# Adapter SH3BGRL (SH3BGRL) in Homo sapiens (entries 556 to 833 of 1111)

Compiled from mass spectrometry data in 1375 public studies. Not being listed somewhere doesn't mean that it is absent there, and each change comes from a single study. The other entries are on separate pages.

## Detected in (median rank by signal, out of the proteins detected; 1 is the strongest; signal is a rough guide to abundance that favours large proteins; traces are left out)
• ascending colon [rank 1000 of 2300 (1 study)]
• mesangial cells [rank 1800 of 6800 (1 study)]
• cerebellum [rank 1300 of 3700 (5 studies, 880 to 2100)]
• kidney tubular epithelial cells [rank 2100 of 9200 (1 study)]
• bone marrow mesenchymal stem cells [rank 1400 of 4000 (3 studies, 960 to 2700)]
• SKOV3-IP1 cells [rank 1800 of 6300 (1 study)]
• MOLT-4 cells [rank 1700 of 5600 (2 studies, 890 to 2400)]
• prefrontal cortex [rank 900 of 1600 (3 studies, 260 to 990)]
• liver spheroids [rank 1700 of 5900 (1 study)]
• A549 cells (Homo sapiens with Influenza A virus) [rank 1900 of 7100 (4 studies, 500 to 3500)]
• OCI-Ly1 cells [rank 2000 of 7900 (1 study)]
• embryoid bodies [rank 1900 of 7200 (1 study)]
• bronchial epithelial cells [rank 1400 of 3700 (3 studies, 1200 to 2000)]
• IMR-90 cells [rank 1900 of 7500 (1 study)]
• heart left ventricle [rank 1500 of 4300 (4 studies, 1000 to 3000)]
• DKFZ-BT66 cells [rank 1700 of 5700 (1 study)]
• SK-N-SH cells (Homo sapiens with Japanese encephalitis virus) [rank 1300 of 3200 (1 study)]
• anterior lens capsule [rank 1700 of 5500 (1 study)]
• MAST109 cells [rank 2100 of 8700 (1 study)]
• 293T cells (Homo sapiens with Severe acute respiratory syndrome coronavirus 2) [rank 2000 of 7600 (1 study)]
• NCI-H1975 cells [rank 1700 of 5500 (2 studies, 1500 to 1900)]
• SK-N-SH cells (Homo sapiens with West Nile virus) [rank 1300 of 3200 (1 study)]
• cytotrophoblast progenitor cells [rank 1200 of 2900 (1 study)]
• dermal microvascular endothelial cells [rank 1900 of 6700 (2 studies, 670 to 3100)]
• SW1990 cells [rank 1900 of 7000 (1 study)]
• patient-derived tumoroids [rank 1900 of 6600 (1 study)]
• ventricular zone [rank 1200 of 2600 (1 study)]
• PSN1 cells [rank 2200 of 8900 (1 study)]
• honeycomb cyst airway [rank 1400 of 3500 (1 study)]
• 293T cells [rank 1700 of 5400 (2 studies, 1400 to 2000)]
• NCI-H1650 cells [rank 1400 of 3300 (1 study)]
• B cells [rank 1300 of 2900 (3 studies, 510 to 1300)]
• HT-1080 cells [rank 1900 of 6600 (4 studies, 1100 to 4800)]
• left ventricle myocardium [rank 1300 of 2800 (1 study)]
• HGEK-16 gingival keratinocytes (Homo sapiens with Aggregatibacter aphrophilus with Aggregatibacter actinomycetemcomitans) [rank 1400 of 3300 (1 study)]
• HEK293 cells [rank 1900 of 6400 (37 studies, middle half 1400 to 2600)]
• DAOY cells [rank 1800 of 5900 (2 studies, 940 to 2700)]
• LUHMES cells [rank 1600 of 4700 (2 studies, 1300 to 2000)]
• A549-hACE2 cells [rank 2000 of 6700 (1 study)]
• HGEK-16 gingival keratinocytes [rank 1300 of 3100 (1 study)]
• BLM cells [rank 2100 of 7700 (1 study)]
• HGEK-16 gingival keratinocytes (Homo sapiens with Aggregatibacter aphrophilus) [rank 1400 of 3300 (1 study)]
• vertebra bone marrow [rank 1800 of 5400 (1 study)]
• NCH82 cells [rank 1200 of 2600 (1 study)]
• ChiPS4 cells [rank 1500 of 3900 (1 study)]
• RC-K8 cells [rank 2200 of 7800 (1 study)]
• ES-2 cells [rank 1700 of 4800 (1 study)]
• OV81.2 cells [rank 2100 of 7200 (1 study)]
• bone marrow plasma cells [rank 1700 of 4900 (2 studies, 1500 to 2000)]
• pancreatic ductal adenocarcinoma cells [rank 930 of 1400 (1 study)]
• outer annulus fibrosus [rank 960 of 1500 (1 study)]
• diffuse intrinsic pontine glioma cells [rank 1300 of 2600 (1 study)]
• A549-ACE2 cells (Homo sapiens with Severe acute respiratory syndrome coronavirus 2) [rank 1900 of 5700 (3 studies, 1700 to 3200)]
• liver [rank 1700 of 4700 (17 studies, middle half 1300 to 2200)]
• iPS cells [rank 1500 of 3800 (4 studies, 920 to 2200)]
• A549-ACE2 cells [rank 1900 of 5700 (3 studies, 1600 to 3300)]
• 2102Ep cells [rank 1400 of 3200 (1 study)]
• pancreatic tumor stroma [rank 1100 of 1900 (1 study)]
• A549-hACE2 cells (Homo sapiens with Severe acute respiratory syndrome coronavirus 2) [rank 2000 of 6700 (1 study)]
• alveoli [rank 930 of 1400 (1 study)]
• SW480 cells [rank 2200 of 7900 (3 studies, 2000 to 3500)]
• ECRF24 cells [rank 1400 of 3300 (1 study)]
• SK-N-SH cells [rank 1400 of 3300 (1 study)]
• acute myeloid leukemia cells [rank 1600 of 4300 (1 study)]
• B-ALL cells [rank 1100 of 1800 (1 study)]
• HCT116 cells [rank 1900 of 5400 (31 studies, middle half 1500 to 2500)]
• HaCaT cells [rank 2100 of 7100 (4 studies, 1200 to 3000)]
• UPMD2 cells [rank 1400 of 3200 (1 study)]
• Ishikawa cells [rank 1900 of 5400 (2 studies, 1200 to 2500)]
• Caco-2 cells [rank 2000 of 6000 (4 studies, 1400 to 2600)]
• 22Rv1 cells [rank 2000 of 6000 (5 studies, 1400 to 4400)]
• DLD-1 cells [rank 2300 of 7800 (4 studies, 1900 to 3500)]
• A549-ACE2 cells (Homo sapiens with Severe acute respiratory syndrome-related coronavirus) [rank 1900 of 5700 (1 study)]
• Caki-1 cells [rank 1400 of 2800 (2 studies, 1100 to 1600)]
• limbal epithelial stem cells [rank 1600 of 4100 (1 study)]
• gastric tumor stroma [rank 1000 of 1500 (1 study)]
• HPAF-II cells [rank 1500 of 3400 (2 studies, 1100 to 1900)]
• skeletal muscle fibers [rank 1400 of 2800 (2 studies, 1300 to 1400)]
• MDA-MB-468 cells [rank 2400 of 8800 (2 studies, 1700 to 3100)]
• interventricular septum [rank 1900 of 5400 (1 study)]
• H4 cells [rank 1900 of 5100 (1 study)]
• brain organoids (Homo sapiens with Oropouche virus) [rank 1900 of 5200 (1 study)]
• heart [rank 1400 of 2800 (5 studies, 450 to 1700)]
• MCF10A cells [rank 2000 of 5600 (9 studies, middle half 1000 to 2000)]
• neuroblastoma cells [rank 1300 of 2300 (2 studies, 430 to 2100)]
• JHOC-5 cells [rank 2200 of 6900 (2 studies, 1800 to 2600)]
• cancer cell lines [rank 2200 of 6900 (2 studies, 1800 to 2500)]
• keratinocytes [rank 1700 of 4000 (5 studies, 1500 to 2800)]
• small airway [rank 1400 of 2600 (1 study)]
• NBL-S cells [rank 1700 of 3900 (1 study)]
• osteosarcoma cells [rank 2200 of 7100 (1 study)]
• WaGa cells (Homo sapiens with Merkel cell polyomavirus) [rank 1700 of 4200 (1 study)]
• gastric tumor tissue immune cells [rank 1100 of 1600 (1 study)]
• 143B cells [rank 1800 of 4500 (1 study)]
• SK-MEL-28 cells [rank 2800 of 11000 (1 study)]
• Expi293F cells [rank 1600 of 3400 (1 study)]
• PNT1A cells [rank 1900 of 5300 (1 study)]
• breast cell lines [rank 1300 of 2300 (1 study)]
• UMRC-2 cells [rank 1300 of 2400 (1 study)]
• esophageal epithelium [rank 1300 of 2500 (1 study)]
• hepatocyte-like cells [rank 1500 of 3300 (1 study)]
• AsPC-1 cells [rank 1700 of 4000 (3 studies, 1600 to 2200)]
• KCNR cells [rank 2500 of 8700 (1 study)]
• trophectoderm stem cells [rank 1500 of 3000 (1 study)]
• PeTa cells [rank 1600 of 3700 (1 study)]
• LN-18 cells [rank 1300 of 2300 (1 study)]
• midbrain organoids [rank 1800 of 4400 (2 studies, 1200 to 2400)]
• semen [rank 1200 of 1800 (1 study)]
• SUIT-2 cells [rank 1400 of 2500 (1 study)]
• epithelial cells [rank 1500 of 2900 (1 study)]
• Caki-2 cells [rank 1600 of 3300 (1 study)]
• ovarian clear cell carcinoma cells [rank 2200 of 6100 (1 study)]
• THP-1 macrophages (Homo sapiens with Vaccinia virus) [rank 2400 of 7200 (1 study)]
• HPAC cells [rank 2200 of 6100 (1 study)]
• pancreatic duct-like organoids [rank 2000 of 5200 (2 studies, 1200 to 2800)]
• Patu-T cells [rank 1500 of 2800 (1 study)]
• ERα-CALUX cells [rank 1900 of 4700 (1 study)]
• MO3.13 cells [rank 1600 of 3100 (1 study)]
• HBEC3-KT cells [rank 1900 of 4600 (1 study)]
• A673 cells [rank 2300 of 6300 (1 study)]
• SU-DIPGXIII cells [rank 1500 of 2600 (1 study)]
• LNCaP cells [rank 2200 of 6100 (6 studies, 1300 to 3800)]
• NCI-H1568 cells [rank 2400 of 7200 (1 study)]
• 92-1 cells [rank 1600 of 2900 (1 study)]
• cortical neurons [rank 1300 of 2200 (1 study)]
• JJN-3 cells [rank 2600 of 8400 (1 study)]
• N/TERT keratinocytes [rank 2000 of 4700 (1 study)]
• skeletal muscle [rank 1600 of 3000 (7 studies, 840 to 2000)]
• iPSC-derived neural cells [rank 2600 of 8300 (1 study)]
• A375 cells [rank 2200 of 5800 (11 studies, middle half 1600 to 2600)]
• bone marrow stromal cells [rank 1600 of 2800 (2 studies, 870 to 2300)]
• colorectal cancer organoids [rank 2300 of 6200 (3 studies, 1600 to 3200)]
• UPMM3 cells [rank 1700 of 3200 (1 study)]
• HFFF2 cells (Homo sapiens with Human betaherpesvirus 5) [rank 2400 of 6800 (1 study)]
• HepaRG cells [rank 1400 of 2200 (2 studies, 1300 to 1500)]
• H4 neuroglioma cells [rank 1800 of 3500 (1 study)]
• myotubes [rank 1400 of 2300 (2 studies, 1100 to 1700)]
• BE(2)-C cells [rank 2200 of 5400 (2 studies, 1500 to 2900)]
• BxPC-3 cells [rank 1400 of 2400 (1 study)]
• endothelial cells [rank 2000 of 4300 (1 study)]
• Purkinje cells [rank 1700 of 3400 (1 study)]
• thoracic aorta [rank 2500 of 6800 (1 study)]
• HEK293 Flp-In cells [rank 2800 of 8400 (1 study)]
• H9 embryonic stem cells [rank 2000 of 4600 (1 study)]
• CD8+ CAR-T cells [rank 2400 of 6400 (1 study)]
• right ventricle myocardium [rank 1600 of 2600 (1 study)]
• UM-UC-3 cells [rank 2200 of 5200 (1 study)]
• pancreatic tumor epithelium [rank 1700 of 3200 (1 study)]
• Flp-In 293 cells [rank 2700 of 7700 (1 study)]
• CFPAC-1 cells [rank 1400 of 2100 (1 study)]
• hepatocyte spheroids [rank 1700 of 3200 (3 studies, 1700 to 2000)]
• H1944 cells [rank 1600 of 2700 (1 study)]
• 786-O cells [rank 1400 of 2200 (1 study)]
• Caco-2 cells (Homo sapiens with Severe acute respiratory syndrome coronavirus 2) [rank 2200 of 5200 (3 studies, 1200 to 2300)]
• HaCaT cells (Homo sapiens with Human alphaherpesvirus 1) [rank 2300 of 5800 (1 study)]
• bladder cancer cell lines [rank 2200 of 4900 (1 study)]
• NCI-H929 cells [rank 2900 of 8500 (1 study)]
• adipose-derived stem cells [rank 1700 of 3100 (1 study)]
• LS180 cells [rank 3300 of 11000 (1 study)]
• OVCAR-8 cells [rank 2500 of 6300 (2 studies, 2100 to 2900)]
• H1975 cells [rank 1700 of 3000 (1 study)]
• MD55A3 cells [rank 2800 of 7700 (1 study)]
• A-498 cells [rank 2300 of 5300 (2 studies, 2100 to 2600)]
• kidney cortex [rank 1800 of 3100 (3 studies, 300 to 1900)]
• A549 cells (Homo sapiens with Human adenovirus C serotype 5) [rank 2400 of 5600 (1 study)]
• 3D bone model [rank 1900 of 3300 (1 study)]
• proximal tubular epithelial cells [rank 2600 of 6400 (1 study)]
• Hs 578T cells [rank 2500 of 5600 (2 studies, 1800 to 3100)]
• stem cell-derived cardiomyocyte aggregates [rank 2100 of 4000 (1 study)]
• HPDE cells [rank 1700 of 2500 (1 study)]
• HK-2 cells [rank 2300 of 4600 (2 studies, 1400 to 3100)]
• colon organoids [rank 2300 of 4800 (2 studies, 830 to 3800)]
• hepatocytes [rank 1900 of 3300 (3 studies, 1500 to 2300)]
• RKO cells [rank 2700 of 6500 (6 studies, 1600 to 3400)]
• OMM2.3 cells [rank 1900 of 3300 (1 study)]
• SNU-423 cells [rank 2800 of 6600 (1 study)]
• SK-HEP-1 cells [rank 2100 of 3600 (1 study)]
• ACHN cells [rank 2000 of 3400 (1 study)]
• bone marrow stromal stem cells [rank 2100 of 3700 (1 study)]
• LM2 cells [rank 3000 of 7400 (1 study)]
• UPMM2 cells [rank 1900 of 3000 (1 study)]
• soleus muscle [rank 2400 of 4700 (2 studies, 1600 to 3200)]
• blastocyst [rank 2700 of 5800 (1 study)]
• sensorimotor cortex [rank 2000 of 3200 (1 study)]
• middle temporal gyrus [rank 2000 of 3200 (1 study)]
• T-REx-293 cells [rank 3000 of 7100 (2 studies, 2400 to 3600)]
• craniopharyngioma [rank 2200 of 3600 (1 study)]
• metastatic pancreatic ductal adenocarcinoma tumor [rank 3000 of 7000 (1 study)]
• MelJuSo cells [rank 3000 of 6700 (1 study)]
• A375R cells [rank 2700 of 5600 (1 study)]
• A431 cells [rank 2900 of 6200 (2 studies, 2500 to 3300)]
• TIG-3 cells [rank 3000 of 6700 (1 study)]
• OECM-1 cells [rank 3000 of 6700 (1 study)]
• SK-N-BE(2)-C cells [rank 2500 of 4700 (1 study)]
• RPMI 8226 cells [rank 2600 of 4900 (1 study)]
• HepG2 cells [rank 3000 of 6200 (15 studies, middle half 2600 to 3500)]
• 451Lu cells [rank 2400 of 4000 (1 study)]
• Flp-In T-REx 293 cells [rank 3500 of 8300 (1 study)]
• naive pluripotent stem cells [rank 2500 of 4300 (1 study)]
• iPSC-derived endothelial cells [rank 3100 of 6700 (1 study)]
• mammary epithelial and breast cancer cell lines [rank 2500 of 4300 (1 study)]
• hepatic stellate cells [rank 3100 of 6400 (1 study)]
• HFFF-TERT fibroblasts (Homo sapiens with Human betaherpesvirus 5) [rank 3300 of 7000 (2 studies, 2300 to 4300)]
• MKL-1 cells (Homo sapiens with Merkel cell polyomavirus) [rank 2500 of 3900 (1 study)]
• fibroblasts (Homo sapiens with Human betaherpesvirus 5) [rank 3300 of 6900 (1 study)]
• tumor pericytes [rank 3000 of 5600 (1 study)]
• SK-BR-3 cells [rank 3000 of 5700 (2 studies, 2500 to 3600)]
• 1BR3-hTERT cells [rank 3500 of 7400 (1 study)]
• SW480 and SW620 cells [rank 2500 of 3700 (1 study)]
• SK-MEL-239 cells [rank 2800 of 4700 (1 study)]
• SW1463 cells [rank 3800 of 8600 (1 study)]
• GP2d cells [rank 3300 of 6200 (1 study)]
• HSMM-C3 cells [rank 2700 of 4100 (1 study)]
• liver sinusoidal endothelial cells [rank 3500 of 6800 (1 study)]
• Huh7 cells (Homo sapiens with Severe acute respiratory syndrome coronavirus 2) [rank 2800 of 4200 (1 study)]
• 1321N1 cells [rank 4600 of 11000 (1 study)]
• giant cell tumor of bone cells [rank 3700 of 7000 (1 study)]
• enteroids [rank 3500 of 6300 (1 study)]
• placenta barrier model [rank 3700 of 7000 (1 study)]
• temporal cortex [rank 3400 of 5300 (1 study)]
• KYSE-270 cells [rank 4300 of 8300 (1 study)]
• K029A cells [rank 3900 of 6600 (1 study)]
• urothelial cells [rank 4200 of 7500 (1 study)]
• CD4+ CAR-T cells [rank 3500 of 5100 (1 study)]
• urothelial cells (Homo sapiens with BK polyomavirus) [rank 4300 of 7500 (1 study)]
• gastric cancer cell lines [rank 4300 of 7500 (1 study)]
• OV231 cells [rank 4300 of 7200 (1 study)]
• SU.86.86 cells [rank 4900 of 7900 (1 study)]
• cultured cancer cells [rank 5000 of 8300 (1 study)]
• trophectoderm-like cells [rank 5200 of 8600 (1 study)]
• renal proximal tubular epithelial cells (Homo sapiens with BK polyomavirus) [rank 5000 of 7500 (1 study)]
• N/TERT-1 keratinocytes [rank 4800 of 6900 (1 study)]
• renal proximal tubular epithelial cells [rank 5000 of 7500 (1 study)]

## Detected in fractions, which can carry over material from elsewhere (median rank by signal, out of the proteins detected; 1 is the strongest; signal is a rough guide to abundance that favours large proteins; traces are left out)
• hippocampus, lysis buffer extract [rank 160 of 4300 (1 study)]
• THP-1 macrophages, culture medium [rank 77 of 970 (3 studies, 53 to 180)]
• monocyte-derived macrophages, culture medium [rank 83 of 930 (1 study)]
• stomach, ultrafiltrate below 10 kDa [rank 120 of 1700 (1 study)]
• colorectal cancer cell lines, culture medium [rank 210 of 4100 (1 study)]
• hippocampus, RIPA buffer extract [rank 220 of 4200 (1 study)]
• MCF7 cells, cytosol [rank 110 of 810 (1 study)]
• neutrophils, cytosol [rank 150 of 1500 (1 study)]
• iPSC-derived astrocytes, culture medium [rank 220 of 3100 (1 study)]
• red blood cells, membrane vesicles [rank 81 of 410 (1 study)]
• activated naive B cells, cytoplasm [rank 97 of 560 (1 study)]
• red blood cells, membranes [rank 120 of 770 (2 studies, 86 to 160)]
• MDA-MB-231 cells, perchloric acid-soluble fraction [rank 110 of 540 (1 study)]
• cancer-associated fibroblasts, culture medium [rank 330 of 4100 (1 study)]
• engineered vascular tissue, soluble extract [rank 470 of 8100 (1 study)]
• SW480 cells, culture medium [rank 380 of 5100 (1 study)]
• THP-1 cells, culture medium [rank 240 of 2000 (1 study)]
• mesenchymal stromal cells, extracellular vesicles [rank 260 of 2200 (1 study)]
• leukocyte- and platelet-rich fibrin, culture medium [rank 180 of 900 (1 study)]
• PANC-1 cells, culture medium [rank 350 of 2800 (1 study)]
• endometrial stromal cells, culture medium [rank 170 of 620 (1 study)]
• circulating angiogenic cells, culture medium [rank 230 of 1100 (1 study)]
• platelets, secretome [rank 310 of 1900 (1 study)]
• MDS-L cells, nucleus [rank 360 of 2400 (1 study)]
• brain, total lysate [rank 240 of 1100 (1 study)]
• U937 cells, culture medium [rank 340 of 2100 (1 study)]
• retina, lysis buffer extract [rank 510 of 4400 (1 study)]
• MDA-MB-231 cells, cytosol [rank 510 of 4200 (1 study)]
• mesenchymal stem cells, culture medium [rank 260 of 950 (1 study)]
• aorta, whole extract [rank 380 of 2000 (1 study)]
• bone marrow mesenchymal stromal cells, culture medium [rank 380 of 1900 (1 study)]
• appendix, lysosome-enriched fraction [rank 420 of 2100 (1 study)]
• HD-MB03 cells, nucleus [rank 450 of 2200 (1 study)]
• glioblastoma cells, culture medium [rank 470 of 2300 (2 studies, 380 to 560)]
• fibroblasts, cytosol [rank 800 of 6100 (1 study)]
• skin, cellular extract [rank 400 of 1500 (1 study)]
• lung cancer cell lines, culture medium [rank 680 of 4100 (1 study)]
• induced pluripotent stem cells, culture medium [rank 420 of 1600 (1 study)]
• frontal cortex, aggregate-depleted supernatant [rank 420 of 1500 (1 study)]
• fibroblasts, cytosol (Homo sapiens with Murine respirovirus) [rank 830 of 5900 (1 study)]
• pancreatic cancer cell lines, culture medium [rank 700 of 4100 (1 study)]
• foreskin fibroblasts, cytoplasm [rank 870 of 5900 (1 study)]
• myotubes, culture medium [rank 570 of 2500 (1 study)]
• seminal plasma, extracellular vesicles [rank 540 of 2200 (1 study)]
• HEK293F cells, cytosol [rank 630 of 2900 (1 study)]